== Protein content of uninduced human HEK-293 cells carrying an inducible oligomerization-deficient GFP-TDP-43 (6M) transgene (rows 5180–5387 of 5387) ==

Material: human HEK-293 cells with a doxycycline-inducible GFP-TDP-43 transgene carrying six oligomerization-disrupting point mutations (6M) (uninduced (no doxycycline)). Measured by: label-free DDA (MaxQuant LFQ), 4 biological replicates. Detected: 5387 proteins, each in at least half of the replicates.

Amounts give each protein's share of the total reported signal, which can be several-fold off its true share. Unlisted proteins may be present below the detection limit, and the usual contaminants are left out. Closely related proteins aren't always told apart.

Gene name	Protein name	Abundance (ppm)	Seen in
ANKRD16	Ankyrin repeat domain-containing protein 16	2.7	3/4
PUS3	tRNA pseudouridine(38/39) synthase	2.7	4/4
KDM2B	Lysine-specific demethylase 2B	2.7	3/4
BCKDHB	2-oxoisovalerate dehydrogenase subunit beta, mitochondrial	2.7	2/4
VPS11	Vacuolar protein sorting-associated protein 11 homolog	2.7	3/4
ZHX1	Zinc fingers and homeoboxes protein 1	2.7	4/4
TNRC6C	Trinucleotide repeat-containing gene 6C protein	2.7	4/4
NEPRO	Nucleolus and neural progenitor protein	2.7	2/4
FBXO5	F-box only protein 5	2.7	2/4
PDF	Peptide deformylase, mitochondrial	2.7	3/4
ZNF639	Zinc finger protein 639	2.7	4/4
METTL15/METTL15P1	12S rRNA N(4)-cytidine methyltransferase METTL15	2.7	2/4
ZIC2	Zinc finger protein ZIC 2	2.7	2/4
NUBP2	Cytosolic Fe-S cluster assembly factor NUBP2	2.7	2/4
NQO2	Ribosyldihydronicotinamide dehydrogenase [quinone]	2.7	3/4
THAP12	52 kDa repressor of the inhibitor of the protein kinase	2.7	2/4
VMA22	Vacuolar ATPase assembly protein VMA22	2.7	2/4
KIFAP3	Kinesin-associated protein 3	2.7	3/4
EPB41L5	Band 4.1-like protein 5	2.6	3/4
VPS50	Syndetin	2.6	3/4
GTF2E1	General transcription factor IIE subunit 1	2.6	3/4
MEN1	Menin	2.6	2/4
TBC1D17	TBC1 domain family member 17	2.6	4/4
NABP2	SOSS complex subunit B1	2.6	2/4
SMYD3	Histone-lysine N-methyltransferase SMYD3	2.6	3/4
FANCA	Fanconi anemia group A protein	2.6	4/4
TCF12	Transcription factor 12	2.6	3/4
TRIM2	Tripartite motif-containing protein 2	2.6	3/4
GRPEL2	GrpE protein homolog 2, mitochondrial	2.6	2/4
TFPT	TCF3 fusion partner	2.6	3/4
INPP5B	Type II inositol 1,4,5-trisphosphate 5-phosphatase	2.6	2/4
LPGAT1	Acyl-CoA:lysophosphatidylglycerol acyltransferase 1	2.6	4/4
PAX6	Paired box protein Pax-6	2.5	2/4
TAF8	Transcription initiation factor TFIID subunit 8	2.5	2/4
HPS6	BLOC-2 complex member HPS6	2.5	2/4
PSMF1	Proteasome inhibitor PI31 subunit	2.5	2/4
TCEAL3/TCEAL6/TCEAL5	Transcription elongation factor A protein-like 3	2.5	3/4
PIP4P1	Type 1 phosphatidylinositol 4,5-bisphosphate 4-phosphatase	2.5	2/4
ITPR1	Inositol 1,4,5-trisphosphate-gated calcium channel ITPR1	2.5	2/4
PIKFYVE	1-phosphatidylinositol 3-phosphate 5-kinase	2.5	3/4
ALKBH1	Nucleic acid dioxygenase ALKBH1	2.5	2/4
SINHCAF	SIN3-HDAC complex-associated factor	2.5	3/4
SNAPC1	snRNA-activating protein complex subunit 1	2.5	3/4
FBXL20	F-box/LRR-repeat protein 20	2.5	3/4
CCDC77	Coiled-coil domain-containing protein 77	2.5	4/4
MRS2	Magnesium transporter MRS2 homolog, mitochondrial	2.5	2/4
LRIF1	Ligand-dependent nuclear receptor-interacting factor 1	2.5	2/4
SNRNP48	U11/U12 small nuclear ribonucleoprotein 48 kDa protein	2.5	2/4
PAGR1	PAXIP1-associated glutamate-rich protein 1	2.5	2/4
BICD1	Protein bicaudal D homolog 1	2.4	3/4
MTM1	Myotubularin	2.4	2/4
MSRB2	Methionine-R-sulfoxide reductase B2, mitochondrial	2.4	2/4
AHCYL2	Adenosylhomocysteinase 3	2.4	2/4
AKT1	RAC-alpha serine/threonine-protein kinase	2.4	2/4
RNF10	E3 ubiquitin-protein ligase RNF10	2.4	3/4
CIAO2A	Cytosolic iron-sulfur assembly component 2A	2.4	2/4
ARL6	ADP-ribosylation factor-like protein 6	2.4	2/4
ZNF574	Zinc finger protein 574	2.4	4/4
STK38L	Serine/threonine-protein kinase 38-like	2.3	2/4
ZNF48	Zinc finger protein 48	2.3	4/4
DCAF10	DDB1- and CUL4-associated factor 10	2.3	4/4
PTPRS	Receptor-type tyrosine-protein phosphatase S	2.3	3/4
PARS2	Probable proline--tRNA ligase, mitochondrial	2.3	2/4
IFRD2	Interferon-related developmental regulator 2	2.3	2/4
PRR12	Proline-rich protein 12	2.3	2/4
LZTS2	Leucine zipper putative tumor suppressor 2	2.3	2/4
CAMKK1	Calcium/calmodulin-dependent protein kinase kinase 1	2.3	2/4
MARK1	Serine/threonine-protein kinase MARK1	2.2	3/4
SIK3	Serine/threonine-protein kinase SIK3	2.2	4/4
TSR3	18S rRNA aminocarboxypropyltransferase	2.2	4/4
LETMD1	LETM1 domain-containing protein 1	2.2	4/4
PLEKHF1	Pleckstrin homology domain-containing family F member 1	2.2	2/4
KYAT1	Kynurenine--oxoglutarate transaminase 1	2.2	2/4
LIG4	DNA ligase 4	2.1	2/4
NDUFA6	NADH dehydrogenase [ubiquinone] 1 alpha subcomplex subunit 6	2.1	2/4
MAGI3	Membrane-associated guanylate kinase, WW and PDZ domain-containing protein 3	2.1	2/4
DCAF16	DDB1- and CUL4-associated factor 16	2.1	2/4
SNAP47	Synaptosomal-associated protein 47	2.1	2/4
SLC1A3	Excitatory amino acid transporter 1	2.1	4/4
SLC35F6	Solute carrier family 35 member F6	2.1	4/4
ATP13A3	Polyamine-transporting ATPase 13A3	2.1	2/4
SP2	Transcription factor Sp2	2.1	3/4
FSIP2	Fibrous sheath-interacting protein 2	2.1	2/4
FAM171A1	Protein FAM171A1	2.1	4/4
WWP2	NEDD4-like E3 ubiquitin-protein ligase WWP2	2.1	3/4
SPRYD4	SPRY domain-containing protein 4	2.1	2/4
DTD2	D-aminoacyl-tRNA deacylase 2	2	4/4
STARD3	StAR-related lipid transfer protein 3	2	2/4
BCL9	B-cell CLL/lymphoma 9 protein	2	3/4
VTI1A	Vesicle transport through interaction with t-SNAREs homolog 1A	2	2/4
INTS12	Integrator complex subunit 12	2	2/4
BACH1	Transcription regulator protein BACH1	2	3/4
FBXO17	F-box only protein 17	2	2/4
ADNP2	Activity-dependent neuroprotector homeobox protein 2	1.9	2/4
FOXO3B	Forkhead box protein O3B	1.9	2/4
FCGRT	IgG receptor FcRn large subunit p51	1.9	4/4
RAB39B	Ras-related protein Rab-39B	1.9	2/4
ATAT1	Alpha-tubulin N-acetyltransferase 1	1.9	4/4
DERPC	Decreased expression in renal and prostate cancer protein	1.9	2/4
DOCK1	Dedicator of cytokinesis protein 1	1.9	2/4
PBXIP1	Pre-B-cell leukemia transcription factor-interacting protein 1	1.9	2/4
CHTF18	Chromosome transmission fidelity protein 18 homolog	1.9	2/4
ZSWIM8	Zinc finger SWIM domain-containing protein 8	1.9	2/4
SNX19	Sorting nexin-19	1.9	4/4
PDK2	[Pyruvate dehydrogenase (acetyl-transferring)] kinase isozyme 2, mitochondrial	1.8	2/4
ZNF608	Zinc finger protein 608	1.8	4/4
ATG2A	Autophagy-related protein 2 homolog A	1.8	2/4
SNX11	Sorting nexin-11	1.8	2/4
TTC39A	Tetratricopeptide repeat protein 39A	1.8	3/4
PKIB	cAMP-dependent protein kinase inhibitor beta	1.8	2/4
EYA4	Protein phosphatase EYA4	1.8	2/4
ELP5	Elongator complex protein 5	1.8	2/4
NARF	Nuclear prelamin A recognition factor	1.7	3/4
GTPBP6	Putative GTP-binding protein 6	1.7	2/4
ARMCX3	Armadillo repeat-containing X-linked protein 3	1.7	2/4
CAMK4	Calcium/calmodulin-dependent protein kinase type IV	1.7	2/4
C1orf21	Uncharacterized protein C1orf21	1.7	2/4
ARFRP1	ADP-ribosylation factor-related protein 1	1.7	2/4
C9orf40	Uncharacterized protein C9orf40	1.7	2/4
RPGR	X-linked retinitis pigmentosa GTPase regulator	1.7	2/4
USP54	Ubiquitin carboxyl-terminal hydrolase 54	1.6	2/4
ABL1	Tyrosine-protein kinase ABL1	1.6	2/4
RAD54B	DNA repair and recombination protein RAD54B	1.6	2/4
POGK	Pogo transposable element with KRAB domain	1.6	2/4
CNNM4	Metal transporter CNNM4	1.6	2/4
SELENOS	Selenoprotein S	1.6	2/4
BLOC1S4	Biogenesis of lysosome-related organelles complex 1 subunit 4	1.6	2/4
LEF1	Lymphoid enhancer-binding factor 1	1.6	2/4
STK38	Serine/threonine-protein kinase 38	1.6	2/4
NHEJ1	Non-homologous end-joining factor 1	1.6	2/4
MT-ND4	NADH-ubiquinone oxidoreductase chain 4	1.6	2/4
ZBTB40	Zinc finger and BTB domain-containing protein 40	1.6	4/4
ZNF829/ZNF383	Zinc finger protein 829	1.6	4/4
ING1	Inhibitor of growth protein 1	1.5	2/4
PSRC1	Proline/serine-rich coiled-coil protein 1	1.5	2/4
HEATR5A	HEAT repeat-containing protein 5A	1.5	2/4
LACTB	Serine beta-lactamase-like protein LACTB, mitochondrial	1.5	2/4
MTMR3	Phosphatidylinositol-3,5-bisphosphate 3-phosphatase MTMR3	1.5	2/4
PTPRK	Receptor-type tyrosine-protein phosphatase kappa	1.5	2/4
PCGF1	Polycomb group RING finger protein 1	1.5	2/4
ITGA8	Integrin alpha-8	1.5	2/4
YIPF6	Protein YIPF6	1.5	2/4
RAD17	Cell cycle checkpoint protein RAD17	1.5	2/4
NHSL3	NHS-like protein 3	1.4	2/4
SLC4A7	Sodium bicarbonate cotransporter 3	1.4	2/4
EBAG9	Receptor-binding cancer antigen expressed on SiSo cells	1.4	2/4
RAB4B	Ras-related protein Rab-4B	1.4	2/4
ATG4C	Cysteine protease ATG4C	1.4	2/4
TAF1C	TATA box-binding protein-associated factor RNA polymerase I subunit C	1.4	4/4
ITPRIP	Inositol 1,4,5-trisphosphate receptor-interacting protein	1.4	2/4
MRM1	rRNA methyltransferase 1, mitochondrial	1.4	2/4
ING5	Inhibitor of growth protein 5	1.4	2/4
KAT8	Histone acetyltransferase KAT8	1.4	2/4
MSL3	MSL complex subunit 3	1.4	2/4
MMGT1	ER membrane protein complex subunit 5	1.3	2/4
TOR3A	Torsin-3A	1.3	2/4
NMI	N-myc-interactor	1.3	2/4
DPY19L3	Protein C-mannosyl-transferase DPY19L3	1.3	2/4
SNIP1	Smad nuclear-interacting protein 1	1.3	2/4
TUBGCP5	Gamma-tubulin complex component 5	1.3	2/4
ZBTB9	Zinc finger and BTB domain-containing protein 9	1.3	2/4
SENP5	Sentrin-specific protease 5	1.3	2/4
TP53I3	Quinone oxidoreductase PIG3	1.3	2/4
CCPG1	Cell cycle progression protein 1	1.3	2/4
HABP4	Intracellular hyaluronan-binding protein 4	1.2	2/4
MAST2	Microtubule-associated serine/threonine-protein kinase 2	1.2	2/4
MTO1	5-taurinomethyluridine-[tRNA] synthase subunit MTO1, mitochondrial	1.2	2/4
IMPACT	Protein IMPACT	1.2	2/4
ABHD6	Monoacylglycerol lipase ABHD6	1.2	2/4
QPCTL	Glutaminyl-peptide cyclotransferase-like protein	1.2	2/4
MCUB	Calcium uniporter regulatory subunit MCUb, mitochondrial	1.2	2/4
DCAF5	DDB1- and CUL4-associated factor 5	1.2	2/4
ALKBH6	Probable RNA/DNA demethylase ALKBH6	1.2	2/4
CTU1	Cytoplasmic tRNA 2-thiolation protein 1	1.2	2/4
ABHD17B	Alpha/beta hydrolase domain-containing protein 17B	1.1	2/4
IFT70A	Intraflagellar transport protein 70A	1.1	2/4
RBM23	Probable RNA-binding protein 23	1.1	2/4
RCCD1	RCC1 domain-containing protein 1	1.1	2/4
PLEKHM2	Pleckstrin homology domain-containing family M member 2	1.1	2/4
MAP3K21	Mitogen-activated protein kinase kinase kinase 21	1.1	2/4
EFR3A	Protein EFR3 homolog A	1.1	2/4
DOCK11	Dedicator of cytokinesis protein 11	1.1	2/4
FMN2	Formin-2	1.1	2/4
FNTB	Protein farnesyltransferase subunit beta	1.1	2/4
SH3D19	SH3 domain-containing protein 19	1	2/4
SUOX	Sulfite oxidase, mitochondrial	1	2/4
RAVER2	Ribonucleoprotein PTB-binding 2	1	2/4
AMBRA1	Activating molecule in BECN1-regulated autophagy protein 1	0.99	2/4
ZEB2	Zinc finger E-box-binding homeobox 2	0.99	2/4
ZDHHC17	Palmitoyltransferase ZDHHC17	0.99	2/4
ZNF579	Zinc finger protein 579	0.98	2/4
ASXL1	Polycomb group protein ASXL1	0.97	2/4
SIRT6	NAD-dependent protein deacylase sirtuin-6	0.97	2/4
LPIN3	Phosphatidate phosphatase LPIN3	0.96	2/4
PITX2/PITX3	Pituitary homeobox 2	0.87	2/4
AGRN	Agrin	0.84	2/4
GXYLT1	Glucoside xylosyltransferase 1	0.81	2/4
TATDN2	3'-5' RNA nuclease TATDN2	0.77	2/4
PLA2G4A	Cytosolic phospholipase A2	0.77	2/4
IL18	Interleukin-18	0.76	2/4
ARB2A	Cotranscriptional regulator ARB2A	0.73	2/4
FGF2	Fibroblast growth factor 2	0.73	2/4
CHD6	Chromodomain-helicase-DNA-binding protein 6	0.71	2/4
PLD1	Phospholipase D1	0.7	2/4
NHSL1	NHS-like protein 1	0.66	2/4
SLC12A4	Solute carrier family 12 member 4	0.64	2/4
ZNF516	Zinc finger protein 516	0.41	2/4
CIR1	Corepressor interacting with RBPJ 1	0.29	2/4